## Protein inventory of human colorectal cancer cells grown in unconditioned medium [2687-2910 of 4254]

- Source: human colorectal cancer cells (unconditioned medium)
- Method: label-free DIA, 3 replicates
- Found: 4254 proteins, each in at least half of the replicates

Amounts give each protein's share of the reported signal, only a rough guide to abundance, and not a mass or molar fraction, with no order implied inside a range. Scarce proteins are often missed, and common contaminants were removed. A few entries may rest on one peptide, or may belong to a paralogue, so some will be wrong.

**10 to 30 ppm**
- ABLIM1 (Actin-binding LIM protein 1) [O14639]
- ACADS (Short-chain specific acyl-CoA dehydrogenase, mitochondrial) [P16219]
- ADAM9 (Disintegrin and metalloproteinase domain-containing protein 9) [Q13443]
- ADD3 (Gamma-adducin) [Q9UEY8]
- ADGRE5 (Adhesion G protein-coupled receptor E5) [P48960]
- ADPGK (ADP-dependent glucokinase) [Q9BRR6]
- ARHGAP12 (Rho GTPase-activating protein 12) [Q8IWW6]
- ARHGEF7 (Rho guanine nucleotide exchange factor 7) [Q14155]
- ASAH1 (Acid ceramidase) [Q13510]
- ASRGL1 (Isoaspartyl peptidase/L-asparaginase) [Q7L266]
- ATP6V0A1 (V-type proton ATPase 116 kDa subunit a 1) [Q93050]
- B7Z617 (cDNA FLJ51072, highly similar to Abl interactor 2)
- BRAT1 (Integrator complex assembly factor BRAT1) [Q6PJG6]
- C12orf43 (Protein CUSTOS) [F5H3K2]
- C1orf174 (UPF0688 protein C1orf174) [Q8IYL3]
- C8orf82 (UPF0598 protein C8orf82) [Q6P1X6]
- C9orf78 (Splicing factor C9orf78) [Q9NZ63]
- CBL (E3 ubiquitin-protein ligase CBL) [P22681]
- CBX8 (Chromobox protein homolog 8) [Q9HC52]
- CCDC50 (Coiled-coil domain-containing protein 50) [Q8IVM0]
- CD59 (CD59 glycoprotein) [P13987]
- CDC16 (Cell division cycle protein 16 homolog) [Q13042]
- CDK7 (Cyclin-dependent kinase 7) [P50613]
- CELF1 (CUGBP Elav-like family member 1) [Q92879]
- CFDP1 (Craniofacial development protein 1) [Q9UEE9]
- CHCHD4 (Mitochondrial intermembrane space import and assembly protein 40) [Q8N4Q1]
- CHMP2B (Charged multivesicular body protein 2b) [Q9UQN3]
- CHTF18 (Chromosome transmission fidelity protein 18 homolog) [Q8WVB6]
- CKM (Creatine kinase M-type) [P06732]
- CLASP2 (CLIP-associating protein 2) [O75122]
- CLNS1A (Methylosome subunit pICln) [P54105]
- COG2 (Conserved oligomeric Golgi complex subunit 2) [Q14746]
- COG5 (Conserved oligomeric Golgi complex subunit 5) [Q9UP83]
- COMMD4 (COMM domain-containing protein 4) [Q9H0A8]
- COPS8 (COP9 signalosome complex subunit 8) [Q99627]
- COX7C (Cytochrome c oxidase subunit 7C, mitochondrial) [P15954]
- CPVL (Probable serine carboxypeptidase CPVL) [Q9H3G5]
- CREB1 (Cyclic AMP-responsive element-binding protein 1) [P16220]
- CUL5 (Cullin-5) [Q93034]
- CWC27 (Spliceosome-associated protein CWC27 homolog) [Q6UX04]
- CWF19L1 (CWF19-like protein 1) [Q69YN2]
- DCAF13 (DDB1- and CUL4-associated factor 13) [Q9NV06]
- DDX10 (Probable ATP-dependent RNA helicase DDX10) [Q13206]
- DDX24 (ATP-dependent RNA helicase DDX24) [Q9GZR7]
- DERL1 (Derlin-1) [Q9BUN8]
- DHX38 (Pre-mRNA-splicing factor ATP-dependent RNA helicase PRP16) [Q92620]
- DOCK7 (Dedicator of cytokinesis protein 7) [Q96N67]
- DST (Dystonin) [Q03001]
- DYNLT1 (Dynein light chain Tctex-type 1) [P63172]
- ECI2 (Enoyl-CoA delta isomerase 2) [O75521]
- EIF2B2 (Translation initiation factor eIF2B subunit beta) [P49770]
- EML3 (Echinoderm microtubule-associated protein-like 3) [Q32P44]
- ENPP4 (Bis(5'-adenosyl)-triphosphatase ENPP4) [Q9Y6X5]
- EP400 (E1A-binding protein p400) [Q96L91]
- ERAL1 (GTPase Era, mitochondrial) [O75616]
- EXOC5 (Exocyst complex component 5) [O00471]
- EXOC8 (Exocyst complex component 8) [Q8IYI6]
- FAM114A1 (Protein NOXP20) [Q8IWE2]
- FAM98A (Protein FAM98A) [Q8NCA5]
- FANCI (Fanconi anemia group I protein) [Q9NVI1]
- FASTKD2 (FAST kinase domain-containing protein 2, mitochondrial) [Q9NYY8]
- FLAD1 (FAD synthase) [Q8NFF5]
- FLOT1 (Flotillin-1) [O75955]
- FLOT2 (Flotillin-2) [Q14254]
- FOXRED1 (FAD-dependent oxidoreductase domain-containing protein 1) [Q96CU9]
- GAK (Cyclin-G-associated kinase) [O14976]
- GET4 (Golgi to ER traffic protein 4 homolog) [Q7L5D6]
- GLMN (Glomulin) [Q92990]
- GNE (Bifunctional UDP-N-acetylglucosamine 2-epimerase/N-acetylmannosamine kinase) [Q9Y223]
- GON7 (EKC/KEOPS complex subunit GON7) [Q9BXV9]
- GPD1L (Glycerol-3-phosphate dehydrogenase 1-like protein) [Q8N335]
- GSTZ1 (maleylacetoacetate isomerase) [A0A0C4DFM0]
- GTF2F2 (General transcription factor IIF subunit 2) [P13984]
- GUK1 (Guanylate kinase) [Q16774]
- HID1 (Protein HID1) [Q8IV36]
- HMGN4 (High mobility group nucleosome-binding domain-containing protein 4) [O00479]
- HMOX1 (Heme oxygenase 1) [P09601]
- HSF1 (Heat shock factor protein 1) [Q00613]
- ILK (Scaffold protein ILK) [Q13418]
- INF2 (Inverted formin-2) [Q27J81]
- INTS1 (Integrator complex subunit 1) [Q8N201]
- INTS2 (Integrator complex subunit 2) [Q9H0H0]
- INTS4 (Integrator complex subunit 4) [Q96HW7]
- ITPK1 (Inositol-tetrakisphosphate 1-kinase) [Q13572]
- KIF23 (Kinesin-like protein KIF23) [Q02241]
- L3MBTL3 (Lethal(3)malignant brain tumor-like protein 3) [Q96JM7]
- LAMTOR3 (Ragulator complex protein LAMTOR3) [Q9UHA4]
- LGMN (Legumain) [Q99538]
- LIG1 (DNA ligase 1) [P18858]
- LIMD1 (LIM domain-containing protein 1) [Q9UGP4]
- LIN7A (Lin-7 homolog A, crumbs cell polarity complex component) [H0YIA8]
- LLGL1 (Lethal(2) giant larvae protein homolog 1) [Q15334]
- LMAN2L (VIP36-like protein) [Q9H0V9]
- LNPK (Endoplasmic reticulum junction formation protein lunapark) [Q9C0E8]
- LSG1 (Large subunit GTPase 1 homolog) [Q9H089]
- LYRM7 (Complex III assembly factor LYRM7) [Q5U5X0]
- MAN1A1 (Mannosyl-oligosaccharide 1,2-alpha-mannosidase IA) [P33908]
- MAP1LC3B2/MAP1LC3B/MAP1LC3A (Microtubule-associated protein 1 light chain 3 beta 2) [A6NCE7]
- MAP2K1 (Dual specificity mitogen-activated protein kinase kinase 1) [Q02750]
- MAP7 (Ensconsin) [Q14244]
- MCU (Calcium uniporter protein, mitochondrial) [Q8NE86]
- MED21 (Mediator of RNA polymerase II transcription subunit 21) [Q13503]
- MEMO1 (Protein MEMO1) [Q9Y316]
- METTL15 (12S rRNA N(4)-cytidine methyltransferase METTL15) [A6NJ78]
- METTL16 (RNA N(6)-adenosine-methyltransferase METTL16) [Q86W50]
- MIPEP (Mitochondrial intermediate peptidase) [Q99797]
- MISP (Mitotic interactor and substrate of PLK1) [Q8IVT2]
- MMGT1 (ER membrane protein complex subunit 5) [Q8N4V1]
- MMTAG2 (Multiple myeloma tumor-associated protein 2) [Q9BU76]
- MRPL30 (Large ribosomal subunit protein uL30m) [Q8TCC3]
- MRPL55 (Large ribosomal subunit protein mL55) [Q7Z7F7]
- MRPL58 (Large ribosomal subunit protein mL62) [Q14197]
- MRPL9 (Large ribosomal subunit protein bL9m) [Q9BYD2]
- MT1B (Metallothionein-1B) [P07438]
- NAGK (N-acetyl-D-glucosamine kinase) [Q9UJ70]
- NBDY (Negative regulator of P-body association) [A0A0U1RRE5]
- NCAPG (Condensin complex subunit 3) [Q9BPX3]
- NDUFA6 (NADH dehydrogenase [ubiquinone] 1 alpha subcomplex subunit 6) [P56556]
- NDUFA7 (NADH dehydrogenase [ubiquinone] 1 alpha subcomplex subunit 7) [O95182]
- NECAP1 (Adaptin ear-binding coat-associated protein 1) [Q8NC96]
- NELFCD (Negative elongation factor C/D) [Q8IXH7]
- NGDN (Neuroguidin) [Q8NEJ9]
- NIT1 (Deaminated glutathione amidase) [Q86X76]
- NOP14 (Nucleolar protein 14) [P78316]
- NT5C2 (Cytosolic purine 5'-nucleotidase) [P49902]
- NUBP2 (Cytosolic Fe-S cluster assembly factor NUBP2) [Q9Y5Y2]
- NUCB2 (Nucleobindin-2) [P80303]
- NUP107 (Nuclear pore complex protein Nup107) [P57740]
- NUP153 (Nuclear pore complex protein Nup153) [P49790]
- NUP58 (Nucleoporin p58/p45) [Q9BVL2]
- NUP62 (Nuclear pore glycoprotein p62) [P37198]
- PALM (Paralemmin-1) [O75781]
- PARP4 (Protein mono-ADP-ribosyltransferase PARP4) [Q9UKK3]
- PBXIP1 (Pre-B-cell leukemia transcription factor-interacting protein 1) [Q96AQ6]
- PDCD2 (Programmed cell death protein 2) [Q16342]
- PEX19 (Peroxisomal biogenesis factor 19) [P40855]
- PIP4K2C (Phosphatidylinositol 5-phosphate 4-kinase type-2 gamma) [Q8TBX8]
- PLAUR (Urokinase plasminogen activator surface receptor) [Q03405]
- PNKD (Probable thioesterase PNKD) [Q8N490]
- POFUT1 (GDP-fucose protein O-fucosyltransferase 1) [Q9H488]
- POLR2M (DNA-directed RNA polymerase II subunit GRINL1A, isoforms 4/5) [Q6EEV4]
- PPFIBP1 (Liprin-beta-1) [Q86W92]
- PPIC (Peptidyl-prolyl cis-trans isomerase C) [P45877]
- PPP1R13L (RelA-associated inhibitor) [Q8WUF5]
- PPP4R3A (Serine/threonine-protein phosphatase 4 regulatory subunit 3A) [Q6IN85]
- PPWD1 (Peptidylprolyl isomerase domain and WD repeat-containing protein 1) [Q96BP3]
- PRKAA1 (5'-AMP-activated protein kinase catalytic subunit alpha-1) [Q13131]
- PROCR (Endothelial protein C receptor) [Q9UNN8]
- PRRC2A (Protein PRRC2A) [P48634]
- PSMB9 (Proteasome subunit beta type-9) [P28065]
- PSMG2 (Proteasome assembly chaperone 2) [Q969U7]
- PURA (Transcriptional activator protein Pur-alpha) [Q00577]
- Q9BZY1 (Tripartite motif protein TRIM19 delta)
- QTRT1 (Queuine tRNA-ribosyltransferase catalytic subunit 1) [Q9BXR0]
- RAB11FIP1 (Rab11 family-interacting protein 1) [Q6WKZ4]
- RAB3GAP1 (Rab3 GTPase-activating protein catalytic subunit) [Q15042]
- RAB3GAP2 (Rab3 GTPase-activating protein non-catalytic subunit) [Q9H2M9]
- RAB9A (Ras-related protein Rab-9A) [P51151]
- RABL6 (Rab-like protein 6) [Q3YEC7]
- RBM42 (RNA-binding protein 42) [Q9BTD8]
- RCOR1 (REST corepressor 1) [Q9UKL0]
- RNMT (mRNA cap guanine-N(7) methyltransferase) [O43148]
- RPA3 (Replication protein A 14 kDa subunit) [P35244]
- RPF2 (Ribosome production factor 2 homolog) [Q9H7B2]
- RPL7L1 (Ribosomal protein uL30-like) [Q6DKI1]
- RPP30 (Ribonuclease P protein subunit p30) [P78346]
- RUFY1 (RUN and FYVE domain-containing protein 1) [Q96T51]
- SCAMP1 (Secretory carrier-associated membrane protein 1) [O15126]
- SCD5 (Stearoyl-CoA desaturase 5) [Q86SK9]
- SCRIB (Protein scribble homolog) [Q14160]
- SEC16A (Protein transport protein Sec16A) [O15027]
- SEC24D (Protein transport protein Sec24D) [O94855]
- SEPHS1 (Selenide, water dikinase 1) [P49903]
- SGTB (Small glutamine-rich tetratricopeptide repeat-containing protein beta) [Q96EQ0]
- SH3PXD2B (SH3 and PX domain-containing protein 2B) [A1X283]
- SLC25A24 (Mitochondrial adenyl nucleotide antiporter SLC25A24) [Q6NUK1]
- SLC25A3 (Solute carrier family 25 member 3) [Q00325]
- SLC35F6 (Solute carrier family 35 member F6) [Q8N357]
- SLC38A10 (Solute carrier family 38 member 10) [Q9HBR0]
- SLC39A10 (Zinc transporter ZIP10) [Q9ULF5]
- SLC39A7 (Zinc transporter SLC39A7) [Q92504]
- SMN1 (Survival motor neuron protein) [Q16637]
- SMURF2 (E3 ubiquitin-protein ligase SMURF2) [Q9HAU4]
- SNAP23 (Synaptosomal-associated protein 23) [O00161]
- SNAPIN (SNARE-associated protein Snapin) [O95295]
- SNF8 (Vacuolar-sorting protein SNF8) [Q96H20]
- SPANXN1 (Sperm protein associated with the nucleus on the X chromosome N1) [Q5VSR9]
- SUPT5H (Transcription elongation factor SPT5) [O00267]
- SUPV3L1 (ATP-dependent RNA helicase SUPV3L1, mitochondrial) [Q8IYB8]
- TBL1Y (F-box-like/WD repeat-containing protein TBL1Y) [Q9BQ87]
- TFCP2 (Alpha-globin transcription factor CP2) [Q12800]
- THOC6 (THO complex subunit 6) [Q86W42]
- TIMM21 (Mitochondrial import inner membrane translocase subunit Tim21) [Q9BVV7]
- TIMMDC1 (Complex I assembly factor TIMMDC1, mitochondrial) [Q9NPL8]
- TMEM165 (Putative divalent cation/proton antiporter TMEM165) [Q9HC07]
- TMEM258 (Dolichyl-diphosphooligosaccharide--protein glycosyltransferase subunit TMEM258) [P61165]
- TOLLIP (Toll-interacting protein) [Q9H0E2]
- TPBG (Trophoblast glycoprotein) [Q13641]
- TPP1 (Tripeptidyl-peptidase 1) [O14773]
- TRIM33 (E3 ubiquitin-protein ligase TRIM33) [Q9UPN9]
- TRIM47 (E3 ubiquitin-protein ligase TRIM47) [Q96LD4]
- TRMT1L (tRNA (guanine(27)-N(2))-dimethyltransferase) [Q7Z2T5]
- TRUB1 (Pseudouridylate synthase TRUB1) [Q8WWH5]
- TSNAX (Translin-associated protein X) [Q99598]
- TSSC4 (U5 small nuclear ribonucleoprotein TSSC4) [Q9Y5U2]
- TTC38 (Tetratricopeptide repeat protein 38) [Q5R3I4]
- TYMP (Thymidine phosphorylase) [P19971]
- UAP1 (UDP-N-acetylhexosamine pyrophosphorylase) [Q16222]
- USP8 (Ubiquitin carboxyl-terminal hydrolase 8) [P40818]
- UTP25 (U3 small nucleolar RNA-associated protein 25 homolog) [Q68CQ4]
- VMA21 (Vacuolar ATPase assembly integral membrane protein VMA21) [Q3ZAQ7]
- VPS37B (Vacuolar protein sorting-associated protein 37B) [Q9H9H4]
- WASL (Actin nucleation-promoting factor WASL) [O00401]
- WBP11 (WW domain-binding protein 11) [Q9Y2W2]
- WDR11 (WD repeat-containing protein 11) [Q9BZH6]
- WDR44 (WD repeat-containing protein 44) [Q5JSH3]
- XRCC1 (DNA repair protein XRCC1) [P18887]
- YARS2 (Tyrosine--tRNA ligase, mitochondrial) [Q9Y2Z4]
- YME1L1 (ATP-dependent zinc metalloprotease YME1L1) [Q96TA2]
- YRDC (Threonylcarbamoyl-AMP synthase) [Q86U90]
- ZC3H11A (Zinc finger CCCH domain-containing protein 11A) [O75152]
- ZC3H18 (Zinc finger CCCH domain-containing protein 18) [Q86VM9]
- ZFAND6 (AN1-type zinc finger protein 6) [Q6FIF0]
- ZNF638 (Zinc finger protein 638) [Q14966]